**PP2A inhibitor LB100 versus untreated control in mouse TRF2ts fibroblasts after telomere uncapping**

Mouse embryonic fibroblasts lacking p53 and endogenous TRF2 but carrying a temperature-sensitive TRF2 were treated for 15 h with LB100, a small-molecule inhibitor of protein phosphatase 2A. They were then shifted to 37 °C for 3 h to inactivate TRF2 and uncap telomeres. Treated cells were compared with control-shRNA cells given the same temperature shift without drug. PP2A is a major serine/threonine phosphatase that, among many substrates, dephosphorylates the DNA-damage-induced site on the heterochromatin protein KAP1.

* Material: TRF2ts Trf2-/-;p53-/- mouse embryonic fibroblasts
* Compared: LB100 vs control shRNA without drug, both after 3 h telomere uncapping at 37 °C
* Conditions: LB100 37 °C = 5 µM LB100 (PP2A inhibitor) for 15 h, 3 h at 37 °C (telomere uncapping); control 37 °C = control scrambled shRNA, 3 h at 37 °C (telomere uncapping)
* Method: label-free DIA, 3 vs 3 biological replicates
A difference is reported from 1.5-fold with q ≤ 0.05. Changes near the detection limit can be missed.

Of 5532 proteins tested, 61 were higher and 34 lower in “LB100 37 °C” than in “control 37 °C”.

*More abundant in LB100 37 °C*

| Gene | Name | Factor |
| --- | --- | --- |
| Gpc1 | Glypican-1 | 4× |
| Prl2c2 | Prolactin-2C2 | 3.7× |
| Hmox1 | Heme oxygenase 1 | 2.9× |
| Spp1 | Osteopontin | 2.8× |
| Grn | Progranulin | 2.8× |
| Zfand2a | AN1-type zinc finger protein 2A | 2.5× |
| Ndrg1 | Protein NDRG1 | 2.5× |
| Gba1 | Lysosomal acid glucosylceramidase | 2.5× |
| Mospd1 | Motile sperm domain-containing protein 1 | 2.4× |
| Acot2 | Acyl-coenzyme A thioesterase 2, mitochondrial | 2.4× |
| Gpnmb | Transmembrane glycoprotein NMB | 2.3× |
| Glce | D-glucuronyl C5-epimerase | 2.1× |
| Adamts1 | A disintegrin and metalloproteinase with thrombospondin motifs 1 | 2.1× |
| Gpt2 | Alanine aminotransferase 2 | 2.1× |
| Sqstm1 | Sequestosome-1 | 2× |
| Aldh1l2 | Mitochondrial 10-formyltetrahydrofolate dehydrogenase | 2× |
| Clcn7 | H(+)/Cl(-) exchange transporter 7 | 2× |
| Lrif1 | Ligand-dependent nuclear receptor-interacting factor 1 | 2× |
| Atp1b1 | Sodium/potassium-transporting ATPase subunit beta-1 | 2× |
| Htra1 | Serine protease HTRA1 | 1.9× |
| Slc1a4 | Neutral amino acid transporter A | 1.9× |
| Tgoln1 | Trans-Golgi network integral membrane protein 1 | 1.8× |
| Pck2 | Phosphoenolpyruvate carboxykinase [GTP], mitochondrial | 1.8× |
| Tmem132a | Transmembrane protein 132A | 1.8× |
| Grem1 | Gremlin-1 | 1.8× |
| Psph | Phosphoserine phosphatase | 1.8× |
| Derl1 | Derlin-1 | 1.8× |
| Emilin1 | EMILIN-1 | 1.7× |
| Sdc4 | Syndecan-4 | 1.7× |
| Cxadr | Coxsackievirus and adenovirus receptor homolog | 1.7× |
| Atp6ap2 | Renin receptor | 1.7× |
| Ddr2 | Discoidin domain-containing receptor 2 | 1.7× |
| Kat8 | Histone acetyltransferase KAT8 | 1.7× |
| Psap | Prosaposin | 1.7× |
| Saraf | Store-operated calcium entry-associated regulatory factor | 1.7× |
| Scpep1 | Retinoid-inducible serine carboxypeptidase | 1.7× |
| Pam | Peptidyl-glycine alpha-amidating monooxygenase | 1.7× |
| Serpine1 | Plasminogen activator inhibitor 1 | 1.6× |
| Steap1 | STEAP1 protein | 1.6× |
| Gla | Alpha-galactosidase A | 1.6× |
| Npc2 | NPC intracellular cholesterol transporter 2 | 1.6× |
| Ccp110 | Centriolar coiled-coil protein of 110 kDa | 1.6× |
| Cebpb | CCAAT/enhancer-binding protein beta | 1.6× |
| Niban1 | Protein Niban 1 | 1.6× |
| Slc39a6 | Zinc transporter ZIP6 | 1.6× |
| Fgfr1 | Fibroblast growth factor receptor 1 | 1.6× |
| Armcx3 | Armadillo repeat-containing X-linked protein 3 | 1.6× |
| Tnc | Tenascin | 1.6× |
| Slc38a2 | Sodium-coupled neutral amino acid symporter 2 | 1.6× |
| Slc1a3 | Excitatory amino acid transporter 1 | 1.5× |
| Ctsb | Cathepsin B | 1.5× |
| Plat | Tissue-type plasminogen activator | 1.5× |
| Sash1 | SAM and SH3 domain-containing protein 1 | 1.5× |
| Wdr81 | WD repeat-containing protein 81 | 1.5× |
| Pycr1 | Pyrroline-5-carboxylate reductase 1, mitochondrial | 1.5× |
| Cd151 | CD151 antigen | 1.5× |
| Tspan31 | Tetraspanin-31 | 1.5× |
| Tfe3 | Transcription factor E3 | 1.5× |
| Lamp2 | Lysosome-associated membrane glycoprotein 2 | 1.5× |
| Dixdc1 | Dixin | 1.5× |
| Taok3 | Serine/threonine-protein kinase TAO3 | 1.5× |

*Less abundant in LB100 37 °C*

| Gene name | Protein | Factor |
| --- | --- | --- |
| Tdrd7 | Tudor domain-containing protein 7 | 2.8× |
| Lrrc58 | Leucine-rich repeat-containing protein 58 | 2.3× |
| Bnc1 | Zinc finger protein basonuclin-1 | 2.2× |
| Tk1 | Thymidine kinase, cytosolic | 2.1× |
| Errfi1 | ERBB receptor feedback inhibitor 1 | 2.1× |
| Lsm11 | U7 snRNA-associated Sm-like protein LSm11 | 2× |
| H2ac21 | Histone H2A type 2-B | 2× |
| Ccdc150 | Coiled-coil domain-containing protein 150 | 1.9× |
| Ccnd1 | G1/S-specific cyclin-D1 | 1.9× |
| Col11a1 | Collagen alpha-1(XI) chain | 1.9× |
| Siah1b | E3 ubiquitin-protein ligase SIAH1B | 1.8× |
| Cdk7 | Cyclin-dependent kinase 7 | 1.8× |
| Rrn3 | RNA polymerase I-specific transcription initiation factor RRN3 | 1.7× |
| Orc6 | Origin recognition complex subunit 6 | 1.7× |
| Wdr45b | WD repeat domain phosphoinositide-interacting protein 3 | 1.7× |
| Agtpbp1 | Cytosolic carboxypeptidase 1 | 1.7× |
| Zzz3 | ZZ-type zinc finger-containing protein 3 | 1.7× |
| Cibar1 | CBY1-interacting BAR domain-containing protein 1 | 1.7× |
| Pwwp3a | PWWP domain-containing DNA repair factor 3A | 1.6× |
| Phlda1 | Pleckstrin homology-like domain family A member 1 | 1.6× |
| Rnd3 | Rho-related GTP-binding protein RhoE | 1.6× |
| Rnf187 | E3 ubiquitin-protein ligase RNF187 | 1.6× |
| Melk | Maternal embryonic leucine zipper kinase | 1.6× |
| Wdr76 | WD repeat-containing protein 76 | 1.6× |
| Col1a1 | Collagen alpha-1(I) chain | 1.6× |
| Pdlim2 | PDZ and LIM domain protein 2 | 1.6× |
| Ect2 | Protein ECT2 | 1.6× |
| Taf3 | Transcription initiation factor TFIID subunit 3 | 1.6× |
| Birc5 | Baculoviral IAP repeat-containing protein 5 | 1.6× |
| Ivns1abp | Influenza virus NS1A-binding protein homolog | 1.6× |
| Mast4 | Microtubule-associated serine/threonine-protein kinase 4 | 1.5× |
| Fbxo5 | F-box only protein 5 | 1.5× |
| Pclaf | PCNA-associated factor | 1.5× |
| Cdca2 | Cell division cycle-associated protein 2 | 1.5× |

Proteins that rise include stress and antioxidant responders such as heme oxygenase 1, sequestosome-1 and NDRG1. Amino-acid-response enzymes also rise, among them GPT2, PSPH, ALDH1L2, PCK2 and the transporter SLC1A4, together with lysosomal proteins such as GBA1, GPNMB, progranulin and CLCN7. Proliferation and cell-cycle proteins such as cyclin D1, thymidine kinase 1, survivin, ECT2 and PCLAF fall, so part of the response likely reflects broad drug stress and slowed growth rather than PP2A targets alone.